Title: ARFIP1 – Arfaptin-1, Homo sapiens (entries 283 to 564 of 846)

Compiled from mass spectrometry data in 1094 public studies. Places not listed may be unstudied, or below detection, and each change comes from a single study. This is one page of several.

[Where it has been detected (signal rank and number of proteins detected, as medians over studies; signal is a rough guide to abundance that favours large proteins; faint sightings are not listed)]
- synovial membrane [#2100 of 7000 (1 study)]
- A-498 cells [#1900 of 5300 (2 studies, 1400 to 2300)]
- T-ALL cells [#2200 of 7500 (1 study)]
- monocyte-derived macrophages [#1900 of 5700 (6 studies, 1300 to 3500)]
- lentoid bodies [#2400 of 8700 (1 study)]
- synovial fibroblasts [#1600 of 4100 (2 studies, 1200 to 2000)]
- iPSC-derived retinal pigment epithelium [#2200 of 7600 (1 study)]
- iPSC-derived macrophages [#1700 of 4500 (4 studies, 1200 to 3600)]
- monocytes [#1500 of 3400 (2 studies, 1300 to 1600)]
- AsPC-1 cells [#1600 of 4000 (3 studies, 1400 to 2000)]
- epidermis [#1200 of 2300 (3 studies, 650 to 1400)]
- iPS cells [#1700 of 4300 (3 studies, 1400 to 1900)]
- MOLT-16 cells [#1500 of 3400 (1 study)]
- T47D cells [#1700 of 4300 (8 studies, middle half 1200 to 1900)]
- carotid artery [#1200 of 2200 (1 study)]
- urothelial cells [#2200 of 7500 (1 study)]
- DAOY cells [#2000 of 5900 (2 studies, 1600 to 2400)]
- cartilage chondrocytes [#1400 of 3100 (1 study)]
- skin [#1600 of 3700 (7 studies, 1200 to 2500)]
- MKN cells [#1200 of 2200 (1 study)]
- urothelial cells (Homo sapiens with BK polyomavirus) [#2200 of 7500 (1 study)]
- glioma stem cells [#2200 of 7000 (3 studies, 2100 to 3500)]
- HEL cells [#1900 of 5500 (1 study)]
- 293T cells [#1900 of 5400 (2 studies, 1700 to 2100)]
- peripheral blood leukocytes [#1700 of 4100 (1 study)]
- sperm [#1300 of 2600 (9 studies, middle half 1200 to 1600)]
- SCaBER cells [#1900 of 5400 (1 study)]
- myospheres [#1300 of 2500 (1 study)]
- glioblastoma tumor [#1500 of 3100 (1 study)]
- luminal progenitor cells [#2000 of 5800 (1 study)]
- melanoma [#2300 of 7300 (3 studies, 1300 to 2800)]
- podocytes [#1400 of 2700 (2 studies, 1200 to 1500)]
- coronary artery endothelial cells [#1800 of 4700 (3 studies, 1300 to 2100)]
- kidney cortex [#1800 of 4600 (2 studies, 1600 to 2000)]
- BxPC-3 cells [#1500 of 3400 (2 studies)]
- SQ20B cells [#1500 of 3200 (1 study)]
- MDA-MB-231-LM2 cells [#2000 of 5600 (1 study)]
- subcutaneous adipose tissue [#1800 of 4800 (2 studies, 1600 to 2100)]
- astrocytes [#1700 of 4000 (3 studies, 1400 to 2100)]
- MM.1S cells [#2000 of 5600 (8 studies, middle half 1900 to 2300)]
- breast [#2200 of 6600 (2 studies, 2000 to 2300)]
- bile duct [#1800 of 4600 (1 study)]
- DKFZ-BT40 cells [#2000 of 5600 (1 study)]
- fibroblasts (Homo sapiens with Human betaherpesvirus 5) [#2200 of 6900 (1 study)]
- SW480 and SW620 cells [#1600 of 3700 (1 study)]
- A431 cells [#2400 of 7900 (3 studies, 1800 to 2600)]
- A375 cells [#2100 of 6000 (12 studies, middle half 1800 to 2700)]
- aortic smooth muscle cells [#2000 of 5300 (1 study)]
- TEX cells [#2200 of 6800 (1 study)]
- HEK293T cells [#2000 of 5700 (37 studies, middle half 1500 to 2400)]
- KGN cells [#1700 of 4100 (3 studies, 1500 to 1900)]
- OPM-2 cells [#2500 of 8100 (1 study)]
- SU-DIPGXIII cells [#1400 of 2600 (1 study)]
- LN-18 cells [#1300 of 2300 (1 study)]
- hepatic stellate cells [#2200 of 6400 (1 study)]
- A673 cells [#2100 of 5900 (2 studies, 1700 to 2500)]
- SW1463 cells [#2500 of 8600 (1 study)]
- A431/CCKBR cells [#1600 of 3500 (1 study)]
- hTERT-BJ-5ta fibroblasts [#1300 of 2300 (1 study)]
- bone marrow mesenchymal stromal cells [#1900 of 4800 (2 studies, 1800 to 2000)]
- HPDE cells [#1400 of 2500 (1 study)]
- prefrontal cortex [#2600 of 8500 (1 study)]
- LM3 cells [#2000 of 5300 (1 study)]
- A549 cells (Homo sapiens with Influenza A virus) [#2300 of 7100 (4 studies, 1900 to 2600)]
- T-REx-293 cells [#2300 of 7100 (2 studies, 1800 to 2800)]
- keratinocytes [#1800 of 4100 (6 studies, 1500 to 1900)]
- SUIT-2 cells [#1400 of 2500 (1 study)]
- hematopoietic stem cells [#1600 of 3500 (1 study)]
- air-liquid interface bronchial epithelial cultures (Homo sapiens with Rhinovirus C) [#1200 of 1900 (1 study)]
- iPSC-derived cardiac cells [#2300 of 6800 (1 study)]
- ML-2 cells [#2100 of 5800 (1 study)]
- SK-OV-3 cells [#1800 of 4400 (4 studies, 1300 to 2700)]
- C3A cells [#1600 of 3400 (1 study)]
- pancreatic stroma [#2000 of 5300 (1 study)]
- pancreatic stellate cells [#1500 of 2800 (2 studies, 810 to 2100)]
- H292 cells [#1100 of 1700 (1 study)]
- EA.hy926 cells [#2500 of 7900 (2 studies, 1600 to 3400)]
- cholangiocytes [#2400 of 7500 (1 study)]
- endothelial cells [#1800 of 4300 (1 study)]
- SKOV3-IP1 cells [#2200 of 6300 (1 study)]
- RKO cells [#2100 of 5600 (8 studies, middle half 1900 to 2500)]
- A549-ACE2 cells (Homo sapiens with Severe acute respiratory syndrome coronavirus 2) [#2100 of 5700 (3 studies, 1100 to 2200)]
- Panc-1 cells [#2200 of 6200 (6 studies, 1300 to 2900)]
- AMO-1 cells [#2000 of 5300 (1 study)]
- liver sinusoidal endothelial cells [#2300 of 6800 (1 study)]
- SEM cells [#2600 of 8100 (1 study)]
- OE33 cells [#1900 of 4600 (2 studies, 1100 to 2700)]
- SK-MEL-147 cells [#2500 of 8000 (1 study)]
- monocytes (Homo sapiens with Zika virus) [#1500 of 2800 (1 study)]
- epithelial cells [#1500 of 2900 (1 study)]
- bone marrow reticulocytes [#1200 of 1700 (1 study)]
- H460 cells [#2000 of 4800 (2 studies, 1900 to 2000)]
- cultured breast cell line [#2400 of 6900 (1 study)]
- limbal epithelial stem cells [#1800 of 4100 (1 study)]
- HMEC-1 cells [#1700 of 3300 (1 study)]
- H226 cells [#1600 of 3100 (1 study)]
- astrocytes (Homo sapiens with Severe acute respiratory syndrome coronavirus 2) [#2100 of 5600 (1 study)]
- IMR-90 cells [#2500 of 7500 (1 study)]
- ABC-1 cells [#1700 of 3300 (1 study)]
- PANC-1 and stellate cell co-culture [#1400 of 2200 (1 study)]
- Mono-Mac-6 cells [#2200 of 6000 (1 study)]
- mature monocyte-derived dendritic cells (Homo sapiens with human herpesvirus 2) [#1800 of 3800 (1 study)]
- DKFZ-BT66 cells [#2200 of 5700 (1 study)]
- HUVEC-CS cells [#2200 of 5900 (1 study)]
- SK-BR-3 cells [#2200 of 5600 (3 studies, 670 to 2500)]
- A1847 cells [#1900 of 4400 (1 study)]
- MCF7-TR cells [#1600 of 3100 (1 study)]
- differentiated neural progenitor cells [#2200 of 5900 (1 study)]
- choroid plexus organoids [#2300 of 6300 (1 study)]
- A375R cells [#2200 of 5600 (1 study)]
- skeletal muscle myotubes [#1700 of 3400 (2 studies, 1000 to 2400)]
- circulating osteoprogenitor cells [#1600 of 2900 (1 study)]
- MIA PaCa-2 cells [#2300 of 6100 (9 studies, middle half 2200 to 2400)]
- renal proximal tubular epithelial cells [#2500 of 7500 (1 study)]
- neutrophils [#1600 of 2900 (3 studies, 1300 to 2000)]
- iPSC-derived cardiomyocytes [#2300 of 6200 (5 studies, 1200 to 3300)]
- CuFi-5 cells [#1800 of 3700 (1 study)]
- adipose-derived stem cells [#1600 of 3100 (1 study)]
- iPSC-derived myoblasts [#2200 of 5700 (1 study)]
- cerebral organoids [#2300 of 6100 (7 studies, 300 to 3100)]
- endothelial colony forming cells [#2700 of 8300 (1 study)]
- NT2-D1 cells [#2100 of 4800 (1 study)]
- gastric cancer cell lines [#2600 of 7500 (1 study)]
- iPSC-derived midbrain dopaminergic neurons [#2400 of 6800 (2 studies, 2100 to 2800)]
- WM-266-4 cells [#1500 of 2500 (1 study)]
- HK-2 cells [#2000 of 4600 (2 studies, 1900 to 2100)]
- NB4 cells [#2100 of 4900 (2 studies, 1600 to 2600)]
- esophageal epithelium [#1500 of 2500 (1 study)]
- pelvis bone marrow [#2200 of 5500 (1 study)]
- adipocytes [#1600 of 3000 (1 study)]
- retinal pigment epithelium [#2500 of 7100 (1 study)]
- MNT-1 cells [#2300 of 5800 (2 studies, 2100 to 2400)]
- THP-1 cells (Homo sapiens with Semliki Forest virus) [#2100 of 4900 (1 study)]
- NUGC cells [#1400 of 2200 (1 study)]
- Huh-7 Lunet cells [#1600 of 2700 (1 study)]
- UM-UC-3 cells [#1900 of 4100 (2 studies)]
- thyroid gland [#1900 of 4100 (2 studies, 1900 to 2000)]
- A549-ACE2 cells [#2300 of 5700 (3 studies, 1200 to 2300)]
- MOLM-13 cells [#2300 of 5800 (3 studies, 2000 to 2600)]
- lung adenocarcinoma cells [#2600 of 7100 (2 studies, 2400 to 2700)]
- tumor pericytes [#2300 of 5600 (1 study)]
- Flp-In T-REx 293 cells [#2800 of 8300 (1 study)]
- PC-3 cells [#2400 of 6400 (9 studies, middle half 2200 to 2600)]
- ACH-3P cells [#1600 of 2600 (1 study)]
- SET-2 cells [#2300 of 5900 (1 study)]
- bronchoalveolar lavage fluid [#1700 of 3300 (2 studies, 1100 to 2400)]
- renal proximal tubular epithelial cells (Homo sapiens with BK polyomavirus) [#2600 of 7500 (1 study)]
- U1 cells (Homo sapiens with Human immunodeficiency virus 1) [#2400 of 6400 (1 study)]
- medulloblastoma tumor [#2800 of 8300 (1 study)]
- EOL-1 cells [#2300 of 5900 (1 study)]
- Caki-2 cells [#1800 of 3300 (1 study)]
- monocyte-derived mature dendritic cells (Homo sapiens with Human alphaherpesvirus 2) [#1900 of 3900 (1 study)]
- NIH:OVCAR-3 cells [#2200 of 4900 (1 study)]
- astrocytes (Homo sapiens with Human immunodeficiency virus 1 with Severe acute respiratory syndrome coronavirus 2) [#2300 of 5600 (1 study)]
- RERF-LC-KJ cells [#1800 of 3300 (1 study)]
- white matter [#2600 of 6900 (1 study)]
- HEK293 cells [#2500 of 6200 (42 studies, middle half 2000 to 2900)]
- cardiac fibroblasts [#1800 of 3200 (2 studies, 1500 to 2000)]
- KYSE-270 cells [#2800 of 8300 (1 study)]
- kidney [#2000 of 3900 (5 studies, 830 to 3500)]
- LOUCY cells [#1900 of 3600 (1 study)]
- induced hepatocytes [#2400 of 5900 (1 study)]
- JSQ-3 cells [#1800 of 3300 (1 study)]
- tear fluid [#1800 of 3100 (3 studies, 480 to 2000)]
- TIG-3 cells [#2600 of 6700 (1 study)]
- NCI-H660 cells [#3100 of 9500 (1 study)]
- NCI-H1650 cells [#1800 of 3300 (1 study)]
- OCI-AML3 cells [#2200 of 5100 (2 studies, 2200 to 2300)]
- A549-ACE2 cells (Homo sapiens with Severe acute respiratory syndrome-related coronavirus) [#2400 of 5700 (1 study)]
- blood neutrophils [#2000 of 3900 (8 studies, middle half 1800 to 2100)]
- HMC3 cells [#2800 of 8100 (2 studies, 2600 to 3100)]
- HFE145 cells [#1500 of 2400 (1 study)]
- brain microvascular endothelial cells [#2200 of 4900 (5 studies, 1700 to 2600)]
- SK-HEP-1 cells [#1900 of 3600 (1 study)]
- A549 cells (Homo sapiens with Influenza B virus) [#2300 of 5300 (1 study)]
- UPMM2 cells [#1700 of 3000 (1 study)]
- midbrain organoids [#2500 of 6300 (1 study)]
- NCH82 cells [#1600 of 2600 (1 study)]
- liver endothelial cells [#2900 of 8400 (1 study)]
- PNT1A cells [#2300 of 5300 (1 study)]
- patient-derived glioblastoma cells [#2000 of 4100 (1 study)]
- medulloblastoma [#2800 of 7700 (2 studies, 2700 to 2900)]
- HepaRG cells [#1600 of 2400 (1 study)]
- ChiPS4 cells [#2000 of 3900 (1 study)]
- chronic lymphocytic leukemia cells [#2000 of 3800 (3 studies, 1800 to 2500)]
- LX-2 cells [#2700 of 7300 (2 studies, 1800 to 3700)]
- RPTEC/TERT1 cells [#1900 of 3300 (2 studies, 1500 to 2200)]
- RPE1 cells [#2200 of 4600 (3 studies, 2100 to 2300)]
- HepG2 cells [#2500 of 6000 (20 studies, middle half 2000 to 3000)]
- liver spheroids [#2500 of 5900 (1 study)]
- LS174T cells [#2200 of 4700 (2 studies, 1400 to 3000)]
- NCI-H1975 cells [#2900 of 7900 (1 study)]
- HSB-2 cells [#1900 of 3300 (1 study)]
- olfactory neuroepithelial cells [#1700 of 2900 (1 study)]
- MO3.13 cells [#1800 of 3200 (1 study)]
- anus [#1600 of 2600 (1 study)]
- myotubes [#1900 of 3500 (2 studies, 1400 to 2400)]
- H4 neuroglioma cells [#1900 of 3500 (1 study)]
- MV4-11 cells [#2700 of 6700 (5 studies, 1800 to 4300)]
- THP-1 cells [#2500 of 6000 (11 studies, middle half 2000 to 2900)]
- Hs 766T cells [#1700 of 2700 (1 study)]
- COR-L24 cells [#3000 of 8500 (1 study)]
- frontal cortex [#2400 of 5500 (2 studies, 2200 to 2600)]
- OMM2.5 cells [#1900 of 3400 (1 study)]
- UT-7 cells [#2500 of 5900 (1 study)]
- paraganglioma [#1900 of 3500 (1 study)]
- iPSC-derived astrocytes [#2700 of 6900 (3 studies, 1200 to 3800)]
- 2-cell embryo [#2600 of 6100 (1 study)]
- epithelium overlying fibroblastic foci [#1600 of 2500 (1 study)]
- GAMG cells [#2700 of 7000 (2 studies, 2300 to 3200)]
- PL-21 cells [#2500 of 5700 (1 study)]
- cancer cell lines [#2800 of 6900 (2 studies, 1500 to 4000)]
- interventricular septum [#2400 of 5400 (1 study)]
- brainstem organoids [#1800 of 3000 (1 study)]
- THP-1 macrophages [#2300 of 4900 (7 studies, 1500 to 3200)]
- MKL-1 cells (Homo sapiens with Merkel cell polyomavirus) [#2100 of 3900 (1 study)]
- pancreatic cancer cells [#2800 of 7000 (2 studies, 2100 to 3500)]
- Panc 10.05 cells [#2500 of 5500 (1 study)]
- gingival crevicular fluid (Homo sapiens with microbial community) [#1600 of 2500 (1 study)]
- lung microvascular endothelial cells [#2300 of 4600 (1 study)]
- blood platelets [#2000 of 3700 (2 studies, 1900 to 2100)]
- K562 cells [#2600 of 6100 (19 studies, middle half 2100 to 3000)]
- cardiac endothelial cells [#3100 of 8400 (1 study)]
- mobilized peripheral blood CD34+ cells [#3100 of 8300 (1 study)]
- iPSC-derived neural cells [#3100 of 8300 (1 study)]
- U937 cells [#2600 of 6100 (4 studies, 2500 to 3200)]
- memory T cells [#2500 of 5500 (1 study)]
- OVCAR-8 cells [#2700 of 6300 (2 studies, 2400 to 2900)]
- BLM cells [#3000 of 7700 (1 study)]
- N/TERT-1 keratinocytes [#2800 of 6900 (1 study)]
- substantia nigra [#2500 of 5200 (1 study)]
- ECRF24 cells [#2000 of 3300 (1 study)]
- HEL92.1.7 cells [#2600 of 5800 (1 study)]
- cerebellum [#1800 of 2900 (1 study)]
- leukemic stem/progenitor cells [#3000 of 7800 (1 study)]
- SUM159PT cells [#2600 of 5600 (5 studies, 2100 to 3300)]
- brain endothelial cells [#3200 of 8500 (1 study)]
- Caki-1 cells [#2000 of 3400 (1 study)]
- intrahepatic cholangiocarcinoma cell lines [#1800 of 2700 (1 study)]
- HMy2.C1R cells [#3000 of 7700 (1 study)]
- blood outgrowth endothelial cells [#3100 of 8300 (1 study)]
- SD-1 cells [#2600 of 5700 (1 study)]
- prostate cancer cells [#3200 of 8400 (2 studies, 2100 to 4200)]
- cultured adipocytes [#2700 of 6000 (1 study)]
- MEG-01 cells [#2900 of 7300 (2 studies, 2400 to 3500)]
- aortic endothelial cells [#3200 of 8600 (1 study)]
- OCI-AML2 cells [#2700 of 6100 (1 study)]
- CCRF-CEM cells [#2100 of 3600 (1 study)]
- VL-17A cells [#2700 of 6100 (1 study)]
- RC-K8 cells [#3100 of 7800 (1 study)]
- SK-N-BE(2) cells (Homo sapiens with Human alphaherpesvirus 3) [#2600 of 5600 (1 study)]
- iPSC-derived podocytes [#2000 of 3400 (1 study)]
- NCI-H929 cells [#3200 of 8500 (1 study)]
- MOLT-4 cells [#2600 of 5600 (2 studies, 2300 to 2900)]
- bone marrow mesenchymal progenitor cells [#2000 of 3500 (1 study)]
- kidney endothelial cells [#3200 of 8500 (1 study)]
- tonsil [#2500 of 5000 (1 study)]
- 92-1 cells [#1900 of 2900 (1 study)]
- MM6 cells [#2700 of 5900 (1 study)]
- SK-MEL-239 cells [#2400 of 4700 (1 study)]
- right atrium [#2500 of 5200 (2 studies, 2500 to 2600)]
- Huh7 xenograft tumor (Homo sapiens with Mus musculus) [#2300 of 4400 (1 study)]
- aortic valve [#2200 of 3800 (1 study)]
- brown adipocytes [#1900 of 3100 (1 study)]
- induced neurons [#3100 of 7600 (3 studies, 2400 to 3800)]
- cortical organoids [#2500 of 4900 (2 studies, 2300 to 2700)]
- 2102Ep cells [#2000 of 3200 (1 study)]
- lung endothelial cells [#3300 of 8500 (1 study)]
- BE(2)-C cells [#2600 of 5400 (2 studies, 1700 to 3500)]
- K029A cells [#2900 of 6600 (1 study)]
- LP-1 cells [#3200 of 8100 (1 study)]
- H1299 cells [#3100 of 7500 (2 studies, 2700 to 3500)]
- KMS-34 cells [#2400 of 4700 (1 study)]
- ovarian carcinoma [#2400 of 4400 (1 study)]
- kidney tubules [#2500 of 5000 (1 study)]
- kidney organoids [#2200 of 3800 (2 studies, 2000 to 2400)]
- neuroblastoma cells [#2200 of 3800 (1 study)]
- diffuse intrinsic pontine glioma cells [#2100 of 3300 (1 study)]
- high-grade glioma [#2400 of 4600 (1 study)]
- temporal artery [#2300 of 4200 (1 study)]
- CD8+ T cell clones [#1900 of 2800 (1 study)]
- RCC4 cells [#2900 of 6300 (1 study)]